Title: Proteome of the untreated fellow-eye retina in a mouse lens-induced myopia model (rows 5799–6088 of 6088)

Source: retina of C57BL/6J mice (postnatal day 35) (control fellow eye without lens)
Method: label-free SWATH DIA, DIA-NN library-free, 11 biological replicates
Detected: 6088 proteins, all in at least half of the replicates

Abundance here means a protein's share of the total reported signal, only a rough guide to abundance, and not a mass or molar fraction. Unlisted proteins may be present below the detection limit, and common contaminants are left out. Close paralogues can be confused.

Gene	Name	Abundance (ppm)	Detected in
Otulin	Ubiquitin thioesterase otulin	5.8	8/11
Zw10	Centromere/kinetochore protein zw10 homolog	5.8	11/11
Nfix	Nuclear factor 1 X-type	5.8	11/11
Cacnb3	Voltage-dependent L-type calcium channel subunit beta-3	5.8	11/11
Srgap1	SLIT-ROBO Rho GTPase-activating protein 1	5.8	11/11
Etnk1	Ethanolamine kinase 1	5.8	11/11
Ltn1	E3 ubiquitin-protein ligase listerin	5.8	11/11
Klhdc8a	Kelch domain-containing protein 8A	5.8	11/11
Trpv2	Transient receptor potential cation channel subfamily V member 2	5.8	11/11
Abl2	Tyrosine-protein kinase ABL2	5.8	11/11
Lcp1	Plastin-2	5.8	11/11
Dcp1a	mRNA-decapping enzyme 1A	5.8	11/11
Sdsl	Serine dehydratase-like	5.8	11/11
Rint1	RAD50-interacting protein 1	5.8	11/11
Raver2	Ribonucleoprotein PTB-binding 2	5.8	9/11
Mafg	Transcription factor MafG	5.8	11/11
Rtn2	Reticulon-2	5.7	9/11
Ctsl	Procathepsin L	5.7	11/11
Gprasp2	G-protein coupled receptor-associated sorting protein 2	5.7	11/11
Mrps28	Small ribosomal subunit protein bS1m	5.7	11/11
Utp18	U3 small nucleolar RNA-associated protein 18 homolog	5.7	11/11
Bet1l	BET1-like protein	5.7	11/11
Inpp5b	Type II inositol 1,4,5-trisphosphate 5-phosphatase	5.7	11/11
Slc30a6	Zinc transporter 6	5.7	11/11
Igfbp7	Insulin-like growth factor-binding protein 7	5.6	11/11
Astn2	Astrotactin-2	5.6	11/11
Btd	Biotinidase	5.6	11/11
Taf11	Transcription initiation factor TFIID subunit 11	5.6	11/11
Trhde	Thyrotropin-releasing hormone-degrading ectoenzyme	5.6	11/11
Ipmk	Inositol polyphosphate multikinase	5.6	11/11
Taf2	Transcription initiation factor TFIID subunit 2	5.6	11/11
Dera	Deoxyribose-phosphate aldolase	5.6	11/11
Kdm6a	Lysine-specific demethylase 6A	5.6	11/11
Ccdc134	Coiled-coil domain-containing protein 134	5.6	11/11
Rcbtb1	RCC1 and BTB domain-containing protein 1	5.6	11/11
Xpr1	Solute carrier family 53 member 1	5.6	11/11
Gtf2h4	General transcription factor IIH subunit 4	5.6	11/11
Mpp7	MAGUK p55 subfamily member 7	5.6	11/11
Tpbgl	Trophoblast glycoprotein-like	5.6	11/11
Ralb	Ras-related protein Ral-B	5.6	11/11
Specc1l	Cytospin-A	5.6	9/11
Klhl29	Kelch-like protein 29	5.5	11/11
Fbxo45	F-box/SPRY domain-containing protein 1	5.5	11/11
Prr12	Proline-rich protein 12	5.5	11/11
Phykpl	5-phosphohydroxy-L-lysine phospho-lyase	5.5	11/11
Prickle1	Prickle-like protein 1	5.5	11/11
Hepacam	Hepatic and glial cell adhesion molecule	5.5	11/11
Dph6	Diphthine--ammonia ligase	5.5	11/11
Trmu	Mitochondrial tRNA-specific 2-thiouridylase 1	5.5	11/11
Creg1	Protein CREG1	5.5	11/11
Th	Tyrosine 3-monooxygenase	5.5	11/11
Cdh20	Cadherin-20	5.4	11/11
Hecw1	E3 ubiquitin-protein ligase HECW1	5.4	11/11
Cpne8	Copine-8	5.4	11/11
Unc80	Protein unc-80 homolog	5.4	11/11
Atxn3	Ataxin-3	5.4	11/11
Fadd	FAS-associated death domain protein	5.4	11/11
Zeb2	Zinc finger E-box-binding homeobox 2	5.4	11/11
Aasdhppt	L-aminoadipate-semialdehyde dehydrogenase-phosphopantetheinyl transferase	5.4	11/11
Gpatch2	G patch domain-containing protein 2	5.4	10/11
Syt9	Synaptotagmin-9	5.4	11/11
Repin1	DNA-binding protein REPIN1	5.4	11/11
Chga	Chromogranin-A	5.4	11/11
Utp6	U3 small nucleolar RNA-associated protein 6 homolog	5.4	11/11
Ssx2ip	Afadin- and alpha-actinin-binding protein	5.3	11/11
Bmpr1a	Bone morphogenetic protein receptor type-1A	5.3	11/11
Camkk2	Calcium/calmodulin-dependent protein kinase kinase 2	5.3	10/11
Insm1	Insulinoma-associated protein 1	5.3	11/11
Yif1a	Protein YIF1A	5.3	11/11
Kiaa0319l	Dyslexia-associated protein KIAA0319-like protein	5.3	11/11
Atg4b	Cysteine protease ATG4B	5.3	11/11
Gstm2	Glutathione S-transferase Mu 2	5.3	9/11
Nyx	Nyctalopin	5.3	11/11
Inpp5j	Phosphatidylinositol 4,5-bisphosphate 5-phosphatase A	5.3	11/11
Uevld	Ubiquitin-conjugating enzyme E2 variant 3	5.3	10/11
Chd1l	Chromodomain-helicase-DNA-binding protein 1-like	5.3	11/11
Slc18a2	Synaptic vesicular amine transporter	5.3	11/11
Npr2	Atrial natriuretic peptide receptor 2	5.3	11/11
Map3k4	Mitogen-activated protein kinase kinase kinase 4	5.3	11/11
Whrn	Whirlin	5.3	11/11
Znf532	Zinc finger protein 532	5.2	11/11
Znf622	Cytoplasmic 60S subunit biogenesis factor ZNF622	5.2	11/11
Hsd17b7	3-keto-steroid reductase/17-beta-hydroxysteroid dehydrogenase 7	5.2	11/11
Cdyl	Chromodomain Y-like protein	5.2	11/11
Tmem63c	Osmosensitive cation channel TMEM63C	5.2	11/11
Git2	ARF GTPase-activating protein GIT2	5.2	10/11
Cdc123	Translation initiation factor eIF2 assembly protein	5.2	11/11
Tbl3	Transducin beta-like protein 3	5.2	11/11
Cd36	Platelet glycoprotein 4	5.2	10/11
Golph3l	Golgi phosphoprotein 3-like	5.2	11/11
Ifit3	Interferon-induced protein with tetratricopeptide repeats 3	5.2	11/11
Top3b	DNA topoisomerase 3-beta-1	5.1	10/11
Gpr107	Protein GPR107	5.1	10/11
Ddx27	Probable ATP-dependent RNA helicase DDX27	5.1	11/11
C2cd4c	C2 calcium-dependent domain-containing protein 4C	5.1	11/11
Dgkq	Diacylglycerol kinase theta	5.1	11/11
Fbxo42	F-box only protein 42	5.1	11/11
Thada	tRNA (32-2'-O)-methyltransferase regulator THADA	5.1	11/11
Ston2	Stonin-2	5.1	11/11
Nab2	NGFI-A-binding protein 2	5.1	11/11
Myl6b	Myosin light chain 6B	5.1	11/11
Usp38	Ubiquitin carboxyl-terminal hydrolase 38	5.1	10/11
Wdcp	WD repeat and coiled-coil-containing protein	5	11/11
Cdr2l	Cerebellar degeneration-related protein 2-like	5	11/11
Arnt	Aryl hydrocarbon receptor nuclear translocator	5	11/11
Pde1a	Dual specificity calcium/calmodulin-dependent 3',5'-cyclic nucleotide phosphodiesterase 1A	5	11/11
Ppp4r3b	Serine/threonine-protein phosphatase 4 regulatory subunit 3B	4.9	11/11
Mpnd	MPN domain-containing protein	4.9	11/11
Naa38	N-alpha-acetyltransferase 38, NatC auxiliary subunit	4.9	10/11
Fkbpl	FK506-binding protein-like	4.9	11/11
Snx14	Sorting nexin-14	4.9	11/11
Rc3h2	Roquin-2	4.9	9/11
Imp3	U3 small nucleolar ribonucleoprotein protein IMP3	4.9	9/11
Fuom	Fucose mutarotase	4.9	11/11
Tmed3	Transmembrane emp24 domain-containing protein 3	4.9	8/11
Isg20l2	Interferon-stimulated 20 kDa exonuclease-like 2	4.8	11/11
Dennd11	DENN domain-containing protein 11	4.8	11/11
Ppp1r17	Protein phosphatase 1 regulatory subunit 17	4.8	11/11
Gtf2h2	General transcription factor IIH subunit 2	4.8	11/11
Btrc	F-box/WD repeat-containing protein 1A	4.8	11/11
Agtpbp1	Cytosolic carboxypeptidase 1	4.8	11/11
Thap12	52 kDa repressor of the inhibitor of the protein kinase	4.8	11/11
Ndn	Necdin	4.8	11/11
Gpn1	GPN-loop GTPase 1	4.8	10/11
Tmod1	Tropomodulin-1	4.7	9/11
Hdac8	Histone deacetylase 8	4.7	11/11
Wdr19	WD repeat-containing protein 19	4.7	11/11
Tgfb1i1	Transforming growth factor beta-1-induced transcript 1 protein	4.7	11/11
Nav1	Neuron navigator 1	4.7	11/11
Map4k2	Mitogen-activated protein kinase kinase kinase kinase 2	4.7	11/11
Mtmr14	Phosphatidylinositol-3,5-bisphosphate 3-phosphatase MTMR14	4.7	11/11
Rrh	Visual pigment-like receptor peropsin	4.7	11/11
Clip3	CAP-Gly domain-containing linker protein 3	4.7	11/11
Lmo1	Rhombotin-1	4.7	10/11
Tmf1	TATA element modulatory factor	4.7	11/11
Kctd6	BTB/POZ domain-containing protein KCTD6	4.7	11/11
Pwwp2a	PWWP domain-containing protein 2A	4.7	11/11
Tefm	Transcription elongation factor, mitochondrial	4.7	11/11
Lrrc4c	Leucine-rich repeat-containing protein 4C	4.7	11/11
Znf280c	Zinc finger protein 280C	4.7	11/11
Arsg	Arylsulfatase G	4.6	9/11
Pml	Protein PML	4.6	11/11
St8sia1	Alpha-N-acetylneuraminide alpha-2,8-sialyltransferase	4.6	11/11
Ccpg1	Cell cycle progression protein 1	4.6	10/11
Skt	Sickle tail protein	4.6	11/11
Cebpz	CCAAT/enhancer-binding protein zeta	4.6	11/11
Disp2	Protein dispatched homolog 2	4.6	11/11
Mb21d2	Nucleotidyltransferase MB21D2	4.6	11/11
Iftap	Intraflagellar transport-associated protein	4.6	11/11
Pcnx3	Pecanex-like protein 3	4.6	11/11
Mpv17l2	Mpv17-like protein 2	4.6	11/11
Mcm2	DNA replication licensing factor MCM2	4.6	11/11
Ccnl1	Cyclin-L1	4.6	11/11
Arap1	Arf-GAP with Rho-GAP domain, ANK repeat and PH domain-containing protein 1	4.5	11/11
Ube2g2	Ubiquitin-conjugating enzyme E2 G2	4.5	8/11
Atp11a	Phospholipid-transporting ATPase IH	4.5	11/11
H2-K1	H-2 class I histocompatibility antigen, K-B alpha chain	4.5	10/11
Wdsub1	WD repeat, SAM and U-box domain-containing protein 1	4.5	11/11
Zrsr2-ps1	U2 small nuclear ribonucleoprotein auxiliary factor 35 kDa subunit-related protein 2-like	4.5	11/11
Fn1	Fibronectin	4.5	10/11
Gan	Gigaxonin	4.5	9/11
Lmln	Leishmanolysin-like peptidase	4.5	11/11
Optc	Opticin	4.4	10/11
Noct	Nocturnin	4.4	11/11
Dtnbp1	Dysbindin	4.4	11/11
Mtus2	Microtubule-associated tumor suppressor candidate 2 homolog	4.4	11/11
Grid1	Glutamate receptor ionotropic, delta-1	4.4	11/11
Adcyap1r1	Pituitary adenylate cyclase-activating polypeptide type I receptor	4.4	10/11
Coq3	Ubiquinone biosynthesis O-methyltransferase, mitochondrial	4.4	10/11
Smarcad1	SWI/SNF-related matrix-associated actin-dependent regulator of chromatin subfamily A containing DEAD/H box 1	4.4	11/11
Traf7	E3 ubiquitin-protein ligase TRAF7	4.4	10/11
Grik2	Glutamate receptor ionotropic, kainate 2	4.4	11/11
Eurl	Protein EURL homolog	4.4	11/11
Ubac1	Ubiquitin-associated domain-containing protein 1	4.4	11/11
Znf536	Zinc finger protein 536	4.4	11/11
Zc3h3	Zinc finger CCCH domain-containing protein 3	4.4	11/11
Sipa1l2	Signal-induced proliferation-associated 1-like protein 2	4.3	11/11
Mak	Serine/threonine-protein kinase MAK	4.3	11/11
Ugdh	UDP-glucose 6-dehydrogenase	4.3	11/11
Igf2bp1	Insulin-like growth factor 2 mRNA-binding protein 1	4.3	11/11
Pakap	PALM2-AKAP2 fusion protein	4.3	9/11
Gkap1	G kinase-anchoring protein 1	4.3	11/11
Kxd1	KxDL motif-containing protein 1	4.2	10/11
Abca2	ATP-binding cassette sub-family A member 2	4.2	10/11
Pcdha7	Protocadherin alpha-7	4.2	10/11
Rpe65	Retinoid isomerohydrolase	4.1	10/11
Fbxl17	F-box/LRR-repeat protein 17	4.1	10/11
Cry2	Cryptochrome-2	4.1	11/11
Cpne4	Copine-4	4.1	11/11
Cpne2	Copine-2	4.1	8/11
Gc	Vitamin D-binding protein	4.1	11/11
Eps8l1	Epidermal growth factor receptor kinase substrate 8-like protein 1	4.1	9/11
Usp29	Ubiquitin carboxyl-terminal hydrolase 29	4.1	11/11
Tcf12	Transcription factor 12	4.1	11/11
Frmd4b	FERM domain-containing protein 4B	4.1	10/11
Wrap53	Telomerase Cajal body protein 1	4	11/11
Asic1	Acid-sensing ion channel 1	4	11/11
Phkb	Phosphorylase b kinase regulatory subunit beta	4	11/11
Cdk20	Cyclin-dependent kinase 20	4	10/11
Gon4l	GON-4-like protein	4	11/11
Ikbip	Inhibitor of nuclear factor kappa-B kinase-interacting protein	3.9	11/11
Col1a1	Collagen alpha-1(I) chain	3.9	8/11
Iqsec2	IQ motif and SEC7 domain-containing protein 2	3.9	11/11
Rbm19	Probable RNA-binding protein 19	3.9	11/11
Fgd4	FYVE, RhoGEF and PH domain-containing protein 4	3.9	11/11
Mgat5	Alpha-1,6-mannosylglycoprotein 6-beta-N-acetylglucosaminyltransferase A	3.9	11/11
Rigi	Antiviral innate immune response receptor RIG-I	3.9	11/11
Larp6	La-related protein 6	3.9	11/11
Arhgap39	Rho GTPase-activating protein 39	3.9	11/11
Rgs10	Regulator of G-protein signaling 10	3.8	11/11
Rps6ka1	Ribosomal protein S6 kinase alpha-1	3.8	11/11
Dner	Delta and Notch-like epidermal growth factor-related receptor	3.8	11/11
Itga6	Integrin alpha-6	3.8	11/11
Ccndbp1	Cyclin-D1-binding protein 1	3.8	11/11
Lrrc41	Leucine-rich repeat-containing protein 41	3.8	11/11
Cyp2s1	Cytochrome P450 2S1	3.8	11/11
Bag3	BAG family molecular chaperone regulator 3	3.8	11/11
Gja8	Gap junction alpha-8 protein	3.8	6/11
Lrrc14	Leucine-rich repeat-containing protein 14	3.8	11/11
Lgals3	Galectin-3	3.8	11/11
Mier1	Mesoderm induction early response protein 1	3.7	10/11
Mthfd2l	Bifunctional methylenetetrahydrofolate dehydrogenase/cyclohydrolase 2, mitochondrial	3.7	11/11
Eral1	GTPase Era, mitochondrial	3.7	11/11
Cep78	Centrosomal protein of 78 kDa	3.7	11/11
Pgap4	GPI-N-acetylgalactosamine transferase PGAP4	3.7	11/11
Dph2	2-(3-amino-3-carboxypropyl)histidine synthase subunit 2	3.6	11/11
Hmgn2	Non-histone chromosomal protein HMG-17	3.6	8/11
Saysd1	SAYSvFN domain-containing protein 1	3.6	11/11
Limk1	LIM domain kinase 1	3.6	11/11
Nipa1	Magnesium transporter NIPA1	3.6	10/11
Vasn	Vasorin	3.5	10/11
Adnp2	Activity-dependent neuroprotector homeobox protein 2	3.5	11/11
Prmt9	Protein arginine N-methyltransferase 9	3.5	10/11
Edc3	Enhancer of mRNA-decapping protein 3	3.4	11/11
Terf1	Telomeric repeat-binding factor 1	3.4	11/11
Commd3	COMM domain-containing protein 3	3.4	11/11
Tut7	Terminal uridylyltransferase 7	3.4	11/11
Rrm2b	Ribonucleoside-diphosphate reductase subunit M2 B	3.4	6/11
Slc27a6	Long-chain fatty acid transport protein 6	3.4	10/11
Frmpd1	FERM and PDZ domain-containing protein 1	3.4	11/11
Ghdc	GH3 domain-containing protein	3.3	11/11
Dhx40	Probable ATP-dependent RNA helicase DHX40	3.3	10/11
Cdh6	Cadherin-6	3.3	11/11
Scmh1	Polycomb protein SCMH1	3.3	8/11
Taf8	Transcription initiation factor TFIID subunit 8	3.3	11/11
Nol9	Polynucleotide 5'-hydroxyl-kinase NOL9	3.3	9/11
Itga1	Integrin alpha-1	3.3	9/11
Rap2c	Ras-related protein Rap-2c	3.3	11/11
Wdfy2	WD repeat and FYVE domain-containing protein 2	3.3	11/11
Htra1	Serine protease HTRA1	3.3	9/11
Ilrun	Protein ILRUN	3.3	8/11
Unc13b	Protein unc-13 homolog B	3.3	11/11
Asphd2	Aspartate beta-hydroxylase domain-containing protein 2	3.2	11/11
Chrna4	Neuronal acetylcholine receptor subunit alpha-4	3.2	10/11
Atp2a1	Sarcoplasmic/endoplasmic reticulum calcium ATPase 1	3.1	6/11
Myom1	Myomesin-1	3.1	11/11
Zdhhc6	Palmitoyltransferase ZDHHC6	3	7/11
Rspry1	RING finger and SPRY domain-containing protein 1	3	11/11
Afg2b	ATPase family gene 2 protein homolog B	3	10/11
C2cd2	C2 domain-containing protein 2	3	9/11
Chl1	Neural cell adhesion molecule L1-like protein	2.9	9/11
Tmem185a	Transmembrane protein 185A	2.9	6/11
Ofd1	Centriole and centriolar satellite protein OFD1	2.8	11/11
Itga2	Integrin alpha-2	2.8	11/11
Cptp	Ceramide-1-phosphate transfer protein	2.8	11/11
Epc1	Enhancer of polycomb homolog 1	2.8	10/11
Chadl	Chondroadherin-like protein	2.8	10/11
Gal3st3	Galactose-3-O-sulfotransferase 3	2.8	10/11
Tmem267	Transmembrane protein 267	2.7	10/11
Zzef1	Zinc finger ZZ-type and EF-hand domain-containing protein 1	2.7	11/11
Ptma	Prothymosin alpha	2.7	8/11
Myd88	Myeloid differentiation primary response protein MyD88	2.6	11/11
Znf654	Zinc finger protein 654	2.5	11/11
Dpyd	Dihydropyrimidine dehydrogenase [NADP(+)]	2.4	9/11
Kazn	Kazrin	2.4	11/11
Btbd17	BTB/POZ domain-containing protein 17	2.4	7/11
Zfp62	Zinc finger protein 62	2.4	11/11
Tfdp1	Transcription factor Dp-1	2.3	11/11
Rchy1	RING finger and CHY zinc finger domain-containing protein 1	2.3	11/11
Ipo8	Importin-8	2.2	10/11
Ppp2r2c	Serine/threonine-protein phosphatase 2A 55 kDa regulatory subunit B gamma isoform	2.2	8/11
Edrf1	Erythroid differentiation-related factor 1	2	11/11
Arl14ep	ARL14 effector protein	1.9	11/11
Chst2	Carbohydrate sulfotransferase 2	1.8	11/11
Bgn	Biglycan	1.7	7/11
Slc5a6	Sodium-dependent multivitamin transporter	1.5	7/11
Atat1	Alpha-tubulin N-acetyltransferase 1	1.3	9/11
Matk	Megakaryocyte-associated tyrosine-protein kinase	1.1	7/11
Zmat3	Zinc finger matrin-type protein 3	0.98	8/11
Heatr5a	HEAT repeat-containing protein 5A	0.96	9/11